Title: Transducin beta-like protein 2 (TBL2), Homo sapiens [Q9Y4P3] (entries 1 to 289 of 869)

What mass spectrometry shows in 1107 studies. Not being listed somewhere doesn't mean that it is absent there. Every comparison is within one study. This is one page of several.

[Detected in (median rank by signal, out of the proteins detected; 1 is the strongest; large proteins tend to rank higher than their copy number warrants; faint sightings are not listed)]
pancreas  rank 290 of 3600 (6 studies, 190 to 2800)
bone marrow plasma cells  rank 350 of 4900 (2 studies, 180 to 520)
bone marrow-derived mesenchymal stromal cells  rank 130 of 650 (1 study)
MKN45 cells  rank 280 of 2400 (1 study)
fibroblasts (Homo sapiens with Human betaherpesvirus 5)  rank 480 of 6900 (1 study)
midbrain organoids  rank 500 of 6300 (1 study)
Hs 578T cells  rank 530 of 5800 (1 study)
proximal tubular epithelial cells  rank 560 of 6400 (1 study)
chorionic villi  rank 250 of 1100 (2 studies, 100 to 400)
exocrine pancreas  rank 580 of 5800 (2 studies, 360 to 810)
NUGC-4 cells  rank 380 of 2300 (1 study)
MCF7 and T47D cells  rank 690 of 7400 (1 study)
articular chondrocytes  rank 700 of 7200 (1 study)
RH36 cells  rank 560 of 4300 (1 study)
SU.86.86 cells  rank 770 of 7900 (1 study)
kidney tubular epithelial cells  rank 850 of 9200 (1 study)
hepatic stellate cells  rank 740 of 6400 (1 study)
KM12C cells  rank 780 of 6800 (1 study)
cartilage chondrocytes  rank 530 of 3100 (1 study)
patient-derived tumoroids  rank 830 of 6600 (1 study)
KM12SM cells  rank 840 of 6700 (1 study)
HSMM-C3 cells  rank 660 of 4100 (1 study)
N/TERT-1 keratinocytes  rank 890 of 6900 (1 study)
nasal mucosa  rank 680 of 4000 (1 study)
GSC456 glioblastoma stem cells  rank 900 of 7000 (1 study)
mesangial cells  rank 920 of 6800 (1 study)
iPSC-derived cardioids  rank 770 of 4600 (1 study)
pericytes  rank 930 of 6500 (1 study)
iPSC-derived endothelial cells  rank 950 of 6700 (1 study)
sperm  rank 600 of 2600 (9 studies, middle half 540 to 930)
valve interstitial cells  rank 1000 of 7600 (1 study)
cultured cancer cells  rank 1100 of 8300 (1 study)
SF188 cells  rank 630 of 2800 (1 study)
colorectal cancer organoids  rank 940 of 6200 (3 studies, 870 to 1400)
MEL202 R625G-DEG cells  rank 1100 of 7900 (1 study)
iPSC-derived macrophages  rank 820 of 4500 (4 studies, 670 to 2300)
A549-hACE2 cells  rank 1000 of 6700 (1 study)
HFE145 cells  rank 600 of 2400 (1 study)
A549-hACE2 cells (Homo sapiens with Severe acute respiratory syndrome coronavirus 2)  rank 1000 of 6700 (1 study)
LS180 cells  rank 1300 of 11000 (1 study)
SK-BR-3 cells  rank 940 of 5600 (3 studies, 770 to 1900)
cancer cell lines  rank 1000 of 6900 (2 studies, 790 to 1300)
prostate cancer organoids  rank 1100 of 7100 (1 study)
PSN1 cells  rank 1200 of 8900 (1 study)
1321N1 cells  rank 1300 of 11000 (1 study)
PEO1 cells  rank 1000 of 6300 (1 study)
UPMM3 cells  rank 750 of 3200 (1 study)
pleura  rank 990 of 5500 (1 study)
THP-1 macrophages (Homo sapiens with Vaccinia virus)  rank 1100 of 7200 (1 study)
LS1034 cells  rank 1200 of 7900 (1 study)
SNU-C5 cells (Homo sapiens with Escherichia coli)  rank 1300 of 9100 (1 study)
NCI-H929 cells  rank 1200 of 8500 (1 study)
induced hepatocytes  rank 1000 of 5900 (1 study)
HFFF2 cells  rank 1100 of 6700 (1 study)
293T cells (Homo sapiens with Severe acute respiratory syndrome coronavirus 2)  rank 1200 of 7600 (1 study)
urothelial cells (Homo sapiens with BK polyomavirus)  rank 1200 of 7500 (1 study)
A-498 cells  rank 1000 of 5300 (2 studies, 760 to 1200)
lung adenocarcinoma cells  rank 1200 of 7100 (2 studies, 770 to 1600)
HFFF-TERT fibroblasts (Homo sapiens with Vaccinia virus)  rank 1200 of 6900 (2 studies, 1100 to 1200)
HFFF-TERT fibroblasts  rank 1200 of 6900 (2 studies, 1100 to 1200)
A549 cells (Homo sapiens with Human adenovirus C serotype 5)  rank 1100 of 5600 (1 study)
duodenum  rank 480 of 1200 (1 study)
NCI-H1975 cells  rank 1100 of 5500 (2 studies, 920 to 1200)
SNU-C5 cells  rank 1300 of 8000 (1 study)
SUIT-2.028 cells  rank 600 of 1700 (1 study)
SCC13 cells  rank 960 of 4400 (1 study)
KM12L4a cells  rank 1100 of 5600 (1 study)
Capan-2 cells  rank 1000 of 4900 (1 study)
Caco-2 cells (Homo sapiens with Severe acute respiratory syndrome coronavirus 2)  rank 1000 of 5100 (4 studies, 940 to 1400)
urothelial cells  rank 1300 of 7500 (1 study)
KM12 cells  rank 1100 of 5500 (2 studies, 920 to 1300)
synovial membrane  rank 1200 of 7000 (1 study)
UPMM2 cells  rank 810 of 3000 (1 study)
BT-549 cells  rank 1300 of 7000 (3 studies, 1200 to 2500)
OECM-1 cells  rank 1200 of 6700 (1 study)
AMO-1 cells  rank 940 of 3900 (2 studies, 640 to 1200)
metastatic tumor  rank 690 of 2100 (1 study)
myoblasts (Homo sapiens with Zika virus)  rank 860 of 3300 (1 study)
MD55A3 cells  rank 1300 of 7700 (1 study)
SW620 cells  rank 1200 of 6700 (4 studies, 890 to 1900)
A549 cells (Homo sapiens with Influenza A virus)  rank 1300 of 7100 (4 studies, 800 to 2000)
mesenchymal stem cells  rank 1100 of 4800 (4 studies, 840 to 1300)
TIG-3 cells  rank 1300 of 6700 (1 study)
metastatic pancreatic ductal adenocarcinoma tumor  rank 1300 of 7000 (1 study)
K029A cells  rank 1300 of 6600 (1 study)
TT cells  rank 1400 of 8100 (1 study)
Tig120 fibroblasts  rank 930 of 3500 (1 study)
cervical squamous cell carcinoma cells  rank 1300 of 6300 (1 study)
lentoid bodies  rank 1500 of 8700 (1 study)
HCCLM3 cells  rank 1200 of 5800 (1 study)
SW480 cells  rank 1300 of 6700 (8 studies, middle half 1000 to 1800)
KMS-34 cells  rank 1100 of 4700 (1 study)
glioma stem cells  rank 1300 of 7000 (3 studies, 880 to 2800)
NCI-H1568 cells  rank 1400 of 7200 (1 study)
gastric cancer cell lines  rank 1400 of 7500 (1 study)
testis  rank 1000 of 3900 (2 studies, 840 to 1200)
THP-1 macrophages  rank 1100 of 4800 (9 studies, middle half 880 to 1200)
U1 cells (Homo sapiens with Human immunodeficiency virus 1)  rank 1300 of 6400 (1 study)
bile duct  rank 1100 of 4600 (1 study)
Huh7 cells (Homo sapiens with Severe acute respiratory syndrome coronavirus 2)  rank 1200 of 5900 (2 studies, 940 to 1600)
pericytes (Homo sapiens with Human immunodeficiency virus 1 with Severe acute respiratory syndrome coronavirus 2)  rank 1300 of 6500 (1 study)
OV231 cells  rank 1400 of 7200 (1 study)
pericytes (Homo sapiens with Severe acute respiratory syndrome coronavirus 2)  rank 1300 of 6500 (1 study)
ovarian tumor  rank 1400 of 7300 (3 studies, 1100 to 2300)
bone marrow mesenchymal stem cells  rank 1000 of 4000 (3 studies, 920 to 1400)
cultured breast cell line  rank 1400 of 6900 (1 study)
Flp-In T-REx 293 cells  rank 1500 of 8300 (1 study)
MRC-5 cells (Homo sapiens with Simian adenovirus Y25 with Severe acute respiratory syndrome coronavirus 2)  rank 1300 of 5900 (1 study)
low-grade serous ovarian carcinoma cell lines  rank 1200 of 5500 (1 study)
451Lu cells  rank 1100 of 4000 (1 study)
LNCaP AI cells  rank 1400 of 6700 (1 study)
HFF-1 cells (Homo sapiens with Human betaherpesvirus 5)  rank 1200 of 5100 (1 study)
HEK293T cells (Homo sapiens with Severe acute respiratory syndrome coronavirus 2)  rank 1200 of 5200 (1 study)
SCC61 cells  rank 970 of 3300 (1 study)
renal proximal tubular epithelial cells  rank 1500 of 7500 (1 study)
WM239A cells  rank 1400 of 7200 (1 study)
UPMD2 cells  rank 960 of 3200 (1 study)
HFFF-TERT fibroblasts (Homo sapiens with Human betaherpesvirus 5)  rank 1400 of 7000 (2 studies, 1000 to 1800)
renal proximal tubular epithelial cells (Homo sapiens with BK polyomavirus)  rank 1500 of 7500 (1 study)
A549 cells (Homo sapiens with Simian adenovirus Y25 with Severe acute respiratory syndrome coronavirus 2)  rank 1400 of 6400 (1 study)
HUVEC  rank 1400 of 6300 (6 studies, 980 to 2900)
OE33 cells  rank 1200 of 4600 (2 studies, 930 to 1400)
bladder cancer cell lines  rank 1200 of 4900 (1 study)
synovial fibroblasts  rank 1400 of 6000 (1 study)
U-87 MG cells  rank 1300 of 5200 (4 studies, 1200 to 1300)
cancer-associated fibroblasts  rank 1500 of 6700 (2 studies, 960 to 1900)
Caco-2 cells  rank 1200 of 4900 (6 studies, 920 to 4700)
B-ALL cells  rank 760 of 1800 (1 study)
HBLAK cells  rank 880 of 2400 (1 study)
OMM2.3 cells  rank 1000 of 3300 (1 study)
Huh7 cells  rank 1500 of 7200 (11 studies, middle half 1300 to 1700)
exocrine pancreas parenchyma  rank 890 of 2500 (1 study)
LPS141 cells  rank 1500 of 6600 (1 study)
RPMI-8226 cells  rank 1400 of 6200 (2 studies, 860 to 2000)
H1975 cells  rank 1000 of 3000 (1 study)
NCI-H2030 cells  rank 1400 of 5600 (2 studies, 1200 to 1500)
epithelial cells  rank 980 of 2900 (1 study)
prostate tumor orthograft (Homo sapiens with Mus musculus)  rank 1000 of 3000 (1 study)
Huh7 cells (Homo sapiens with MERS coronavirus)  rank 1500 of 6900 (1 study)
iPSC-derived astrocytes (Homo sapiens with JC polyomavirus)  rank 1600 of 7600 (1 study)
microglia  rank 1600 of 7200 (1 study)
acute myeloid leukemia cells  rank 1200 of 4300 (1 study)
fibroblasts  rank 1400 of 5700 (6 studies, 510 to 2200)
1BR3-hTERT cells  rank 1600 of 7400 (1 study)
293T cells  rank 1400 of 5400 (2 studies, 1200 to 1600)
CuFi-5 cells  rank 1100 of 3700 (1 study)
BxPC-3 cells  rank 1100 of 3400 (2 studies)
A549 cells (Homo sapiens with Influenza B virus)  rank 1400 of 5300 (1 study)
143B cells  rank 1300 of 4500 (1 study)
Merkel cell carcinoma xenograft tumor (Homo sapiens with Mus musculus)  rank 2000 of 11000 (1 study)
granulosa cells  rank 1200 of 4000 (4 studies, 920 to 1300)
iPSC-derived cardiac cells  rank 1600 of 6800 (1 study)
BT-474 cells  rank 1700 of 7700 (2 studies, 1200 to 2200)
HMy2.C1R cells  rank 1700 of 7700 (1 study)
MNT-1 cells  rank 1400 of 5800 (2 studies, 560 to 2300)
GAMG cells  rank 1600 of 7000 (2 studies, 1200 to 2000)
CHLA-266 cells  rank 1000 of 2700 (1 study)
diffuse intrinsic pontine glioma cells  rank 1100 of 3300 (1 study)
D283 Med cells  rank 1900 of 9600 (1 study)
HLE-B3 cells  rank 1300 of 4600 (1 study)
H292 cells  rank 800 of 1700 (1 study)
distal colon  rank 780 of 1600 (1 study)
ML-2 cells  rank 1500 of 5800 (1 study)
skeletal muscle myotubes  rank 1200 of 3400 (2 studies, 930 to 1400)
MIA PaCa-2 cells  rank 1500 of 6100 (9 studies, middle half 1400 to 2000)
hepatocytes  rank 1200 of 3500 (7 studies, 890 to 1800)
GP2d cells  rank 1600 of 6200 (1 study)
liver  rank 1400 of 4800 (18 studies, middle half 1200 to 1800)
bronchial epithelial cells (Homo sapiens with Severe acute respiratory syndrome coronavirus 2)  rank 1500 of 5400 (1 study)
THP-1 cells (Homo sapiens with Mycobacterium marinum)  rank 1100 of 3100 (1 study)
astrocytes (Homo sapiens with Human immunodeficiency virus 1 with Severe acute respiratory syndrome coronavirus 2)  rank 1500 of 5600 (1 study)
myoblasts  rank 1000 of 2700 (2 studies, 890 to 1200)
HL-60 cells  rank 1500 of 5500 (4 studies, 810 to 1900)
gingival fibroblasts (Homo sapiens with Human alphaherpesvirus 1)  rank 1400 of 5200 (1 study)
lung microvascular endothelial cells  rank 1400 of 4600 (1 study)
bone marrow mesenchymal stromal cells  rank 1400 of 4800 (2 studies, 1200 to 1600)
astrocytes (Homo sapiens with Severe acute respiratory syndrome coronavirus 2)  rank 1500 of 5600 (1 study)
HepAD38 cells  rank 1300 of 4400 (1 study)
PC-3 cells  rank 1600 of 6400 (9 studies, middle half 1200 to 1800)
cholangiocytes  rank 1800 of 7500 (1 study)
CD34+ hematopoietic stem/progenitor cells  rank 1700 of 7000 (1 study)
BJ-5ta cells  rank 1600 of 6400 (1 study)
neural stem cells  rank 1900 of 8400 (2 studies, 1500 to 2300)
Calu-3 cells  rank 1800 of 7400 (2 studies, 970 to 2600)
MV4-11 cells  rank 1600 of 6300 (6 studies, 640 to 2700)
RD cells  rank 1800 of 7700 (2 studies, 1100 to 2500)
bone marrow stromal stem cells  rank 1300 of 3700 (1 study)
U251 cells  rank 1500 of 5400 (3 studies, 1300 to 1800)
osteoblasts  rank 1700 of 7100 (1 study)
iPSC-derived neural cells  rank 1900 of 8300 (1 study)
pancreatic islets  rank 1400 of 4700 (3 studies, 280 to 2400)
RC-K8 cells  rank 1800 of 7800 (1 study)
placenta barrier model  rank 1700 of 7000 (1 study)
MFM223 and MDA-MB-231 cells  rank 1700 of 6900 (1 study)
HMC3 cells  rank 1900 of 8100 (2 studies, 1300 to 2400)
retinal pigment epithelium  rank 1800 of 7100 (1 study)
LNCaP cells  rank 1500 of 5000 (8 studies, middle half 1200 to 1900)
HepG2 cells  rank 1600 of 6000 (20 studies, middle half 1200 to 1900)
U937 cells  rank 1600 of 5800 (5 studies, 1300 to 2200)
A549-ACE2 cells  rank 1600 of 5700 (3 studies, 1300 to 2100)
lymphoblastoid cells  rank 1300 of 3600 (2 studies, 1000 to 1500)
breast tumor  rank 1400 of 4600 (5 studies, 1100 to 1800)
HPAF-II cells  rank 1300 of 3800 (2 studies, 1100 to 1500)
bronchial epithelial cells (Homo sapiens with Severe acute respiratory syndrome-related coronavirus)  rank 1600 of 5400 (1 study)
saliva  rank 680 of 1000 (1 study)
A549-ACE2 cells (Homo sapiens with Severe acute respiratory syndrome-related coronavirus)  rank 1600 of 5700 (1 study)
luminal progenitor cells  rank 1600 of 5800 (1 study)
MOLM-13 cells  rank 1500 of 4800 (4 studies, 940 to 2400)
proximal colon  rank 840 of 1600 (1 study)
HAP1 cells  rank 1800 of 7100 (10 studies, middle half 1700 to 2000)
TEX cells  rank 1800 of 6800 (1 study)
liver sinusoidal endothelial cells  rank 1800 of 6800 (1 study)
SK-N-SH cells (Homo sapiens with Severe acute respiratory syndrome coronavirus 2)  rank 1500 of 4600 (1 study)
trophectoderm stem cells  rank 1200 of 3000 (1 study)
monocytes (Homo sapiens with Zika virus)  rank 1200 of 2800 (1 study)
skin fibroblasts  rank 1400 of 4100 (9 studies, middle half 1200 to 1500)
H226 cells  rank 1200 of 3100 (1 study)
ovarian carcinoma  rank 1400 of 4400 (1 study)
A549-ACE2 cells (Homo sapiens with Severe acute respiratory syndrome coronavirus 2)  rank 1600 of 5700 (3 studies, 1200 to 2100)
pancreatic tumor  rank 1600 of 5100 (4 studies, 1100 to 1700)
Hep3B2.1-7 cells  rank 1800 of 6600 (1 study)
intestinal organoid monolayers (Homo sapiens with microbial community)  rank 1700 of 6300 (1 study)
BT40 cells  rank 1500 of 4600 (1 study)
T24 cells  rank 1700 of 6400 (2 studies, 1400 to 2100)
NB4 cells  rank 1500 of 4900 (2 studies)
THP-1 cells (Homo sapiens with Semliki Forest virus)  rank 1500 of 4900 (1 study)
colon mucosa  rank 1400 of 4200 (3 studies, 1400 to 1800)
SK-MEL-239 cells  rank 1500 of 4700 (1 study)
DAOY cells  rank 1700 of 5900 (2 studies, 1500 to 1900)
lung tumor  rank 1500 of 4700 (5 studies, 1000 to 3000)
tumor-associated macrophages  rank 1500 of 4700 (2 studies, 1400 to 1600)
SK-MEL-28 cells  rank 1800 of 7000 (2 studies, 1800 to 1900)
T-ALL cells  rank 1900 of 7500 (1 study)
SK-N-BE(2) cells  rank 1800 of 6600 (2 studies, 1700 to 1800)
sonicate fluid  rank 1200 of 2700 (1 study)
liver spheroids  rank 1700 of 5900 (1 study)
C3A cells  rank 1300 of 3400 (1 study)
glioblastoma cells  rank 1800 of 6400 (5 studies, 1200 to 3100)
LN-18 cells  rank 1100 of 2300 (1 study)
AGS cells  rank 1600 of 5300 (3 studies, 1600 to 2200)
SW1990 cells  rank 1900 of 7000 (1 study)
HT-29 cells  rank 1900 of 7100 (6 studies, 410 to 2700)
pancreatic tumor epithelium  rank 1300 of 3200 (1 study)
OVCAR-3 cells  rank 2100 of 8700 (2 studies, 1600 to 2600)
NCH82 cells  rank 1100 of 2600 (1 study)
DKFZ-BT66 cells  rank 1700 of 5700 (1 study)
meibomian gland carcinoma cells  rank 1400 of 3800 (1 study)
CD4+ T cells  rank 2000 of 7700 (2 studies, 1300 to 2600)
RS4;11 cells  rank 1700 of 5800 (1 study)
HCT-15 cells  rank 1700 of 5400 (1 study)
iPSC-derived astrocytes  rank 1900 of 6800 (4 studies, 1700 to 2200)
MRC-5 cells  rank 1400 of 3500 (3 studies, 870 to 1900)
K562 cells  rank 1800 of 6200 (19 studies, middle half 1400 to 2000)
A549 cells  rank 1800 of 6300 (27 studies, middle half 1400 to 2100)
SNU-423 cells  rank 1900 of 6600 (1 study)
adipose tissue mast cells  rank 1200 of 3000 (1 study)
olfactory mucosa  rank 1300 of 3300 (1 study)
KBM-7 cells  rank 2000 of 7500 (1 study)
monocyte-derived macrophages  rank 1700 of 5700 (7 studies, 1100 to 2600)
tumor pericytes  rank 1700 of 5600 (1 study)
enteroids  rank 1800 of 6300 (1 study)
iPSC-derived microglia  rank 1900 of 6500 (3 studies, 1200 to 2200)
olfactory neuroepithelial cells  rank 1200 of 2900 (1 study)
22Rv1 cells  rank 1700 of 5600 (6 studies, 1300 to 3400)
JeKo-1 cells  rank 1700 of 5500 (1 study)
HFFF2 cells (Homo sapiens with Human betaherpesvirus 5)  rank 1900 of 6800 (1 study)
brain organoids (Homo sapiens with Oropouche virus)  rank 1700 of 5200 (1 study)
amniotic fluid cells  rank 1200 of 2700 (1 study)
cytotrophoblast progenitor cells  rank 1300 of 2900 (1 study)
ARPE-19 cells  rank 1900 of 6600 (2 studies, 1100 to 2700)
OCI-AML2 cells  rank 1700 of 5200 (2 studies, 1400 to 2000)
tumor  rank 1800 of 6200 (1 study)
A375R cells  rank 1700 of 5600 (1 study)
VCaP cells  rank 1900 of 6300 (2 studies, 1200 to 2500)
hTERT RPE-1 cells  rank 2000 of 7100 (3 studies, 1100 to 2600)
MCF7-TR cells  rank 840 of 1300 (1 study)
dermal fibroblasts  rank 1700 of 5300 (10 studies, middle half 900 to 2000)
SH-SY5Y cells  rank 2000 of 7300 (14 studies, middle half 1800 to 2700)
OE19 cells  rank 1300 of 3200 (1 study)
SCaBER cells  rank 1700 of 5400 (1 study)
Panc-1 cells  rank 1900 of 6200 (6 studies, 540 to 2900)
cerebral organoids  rank 1900 of 6800 (5 studies, 1500 to 3200)
hepatocyte spheroids  rank 1300 of 3200 (3 studies, 1300 to 1700)
HFF-1 cells  rank 1600 of 4700 (4 studies, 1100 to 1800)
pancreatic neuroendocrine neoplasm  rank 2000 of 7000 (1 study)
pancreatic cancer cells  rank 1900 of 6300 (3 studies, 1300 to 2400)
LGG275 astrocytoma cells  rank 1700 of 5300 (1 study)
Ishikawa cells  rank 1700 of 5400 (2 studies, 1700 to 1800)
KGN cells  rank 1500 of 4100 (3 studies, 1200 to 1600)